Tyrosine-protein phosphatase non-receptor type (PTPN11) in Macaca mulatta [H9FXT1]

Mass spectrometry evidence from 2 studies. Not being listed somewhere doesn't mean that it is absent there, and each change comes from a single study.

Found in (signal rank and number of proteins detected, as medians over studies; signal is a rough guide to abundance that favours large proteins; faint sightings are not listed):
  frontal pole; rank 960 of 6000 (1 study)
  hypothalamus; rank 980 of 6100 (1 study)
  superior temporal gyrus; rank 1000 of 6000 (1 study)
  supramarginal gyrus; rank 1100 of 6200 (1 study)
  hippocampus; rank 1200 of 5800 (1 study)
  dorsolateral prefrontal cortex; rank 640 of 1100 (1 study)
  pituitary gland; rank 2000 of 7200 (1 study)
  entorhinal cortex; rank 840 of 1300 (1 study)
  uterus; rank 1600 of 4800 (1 study)
  carotid artery; rank 1600 of 4500 (1 study)
  fallopian tube; rank 2000 of 6400 (1 study)
  stomach; rank 2100 of 6600 (1 study)
  lung; rank 2000 of 6200 (1 study)
  duodenum; rank 2000 of 5900 (1 study)
  thyroid gland; rank 1900 of 5000 (1 study)
  spleen; rank 2200 of 6400 (1 study)
  kidney; rank 2500 of 5900 (1 study)
  ileocecum; rank 2700 of 5300 (1 study)
  ovary; rank 2400 of 4400 (1 study)
  pancreas; rank 2700 of 5300 (1 study)